PP_0178 (Efflux pump) in Pseudomonas putida [Q88RF2]

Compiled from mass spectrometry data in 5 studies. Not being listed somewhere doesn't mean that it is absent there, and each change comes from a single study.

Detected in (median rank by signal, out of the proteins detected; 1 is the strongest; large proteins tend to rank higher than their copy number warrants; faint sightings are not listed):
* cultured cells; rank 1500 of 2600 (3 studies, 680 to 1800)

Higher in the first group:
* p-coumarate added to D-alanine and L-malate vs D-alanine and L-malate alone — engineered Pseudomonas putida KT2440 strain grown in M9 minimal medium — quantified only in pCA + ala + mal (n=3)

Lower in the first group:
* gacA deletion vs parent strain — engineered Pseudomonas putida KT2440 strain 2162 cells — 1.9× (n=4)
* CRISPRi PP_0812+PP_0815+PP_4189 vs control strain — Pseudomonas putida KT2440 CRISPRi strains engineered for isoprenol production — 4.5× (n=3)